**mig-6 Papilin, Caenorhabditis elegans**

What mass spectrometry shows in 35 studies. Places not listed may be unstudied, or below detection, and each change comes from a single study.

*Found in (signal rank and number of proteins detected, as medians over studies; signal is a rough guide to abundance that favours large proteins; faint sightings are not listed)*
- whole animal; no. 120 of 4700 (4 studies, 65 to 620)
- L4 larva; no. 180 of 3800 (2 studies, 170 to 180)
- dauer larva; no. 200 of 3100 (1 study)
- whole body; no. 260 of 4900 (10 studies, middle half 150 to 290)
- young adult; no. 220 of 3000 (4 studies, 93 to 250)
- adult worm; no. 220 of 2100 (1 study)
- whole organism; no. 340 of 3800 (7 studies, 29 to 670)
- larva; no. 320 of 3300 (1 study)
- gravid adult; no. 400 of 3400 (1 study)
- embryo; no. 400 of 1900 (1 study)
- gonad; no. 940 of 2500 (1 study)
- whole worm; no. 730 of 1400 (1 study)
- intestine; no. 980 of 2100 (1 study)

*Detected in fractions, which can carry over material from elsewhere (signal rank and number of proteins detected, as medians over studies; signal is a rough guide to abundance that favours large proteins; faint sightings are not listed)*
- larva, soluble fraction; no. 29 of 790 (1 study)
- whole-animal lysate, soluble fraction; no. 260 of 4000 (1 study)
- L4 larva, mitochondria; no. 660 of 5900 (1 study)
- whole animal, insoluble fraction; no. 1100 of 3900 (1 study)

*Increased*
- adult day 10 vs adult day 1, in single whole adult Caenorhabditis elegans worms: 1.9× (n=10)
- adult day 5 vs adult day 1, in single whole adult Caenorhabditis elegans worms: 1.5× (n=11)
- GCN1 mutant vs wild type, young, in polysome fraction of Caenorhabditis elegans: 2.2× (n=3)
- day 6 vs day 0, wild type, in insoluble protein aggregates from Caenorhabditis elegans: 1.7× (n=3)
- day 5 vs day 1 of adulthood, wild type, in whole adult C. elegans worms: 1.9× (n=4)
- day 15 vs day 1 of adulthood, wild type, in whole adult C. elegans worms: 1.6× (n=4)
- daf-2(e1370) vs wild type, both at day 15 of adulthood, in whole adult C. elegans worms: 1.5× (n=4)
- adult day 12 vs adult day 2, both control RNAi, in whole adult Caenorhabditis elegans worms fed E. coli HT115: 1.8× (n=5)
- 200 µg/mL silica nanoparticles vs water mock control, in whole 4-day-old adult Caenorhabditis elegans EG1285 unc-47p::GFP GABAergic reporter worms: 1.5× (n=6)

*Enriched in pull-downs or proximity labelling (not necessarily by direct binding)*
- anti-Lys48-linked polyubiquitin IP vs anti-FLAG control IP, in immunoprecipitates from wild-type Caenorhabditis elegans at day 5 of adulthood: quantified only in K48 polyUb IP (n=3)
- ENDU-2::EGFP pull-down vs control pull-down, in anti-GFP immunoprecipitates from Caenorhabditis elegans animals: quantified only in ENDU-2 IP (n=2)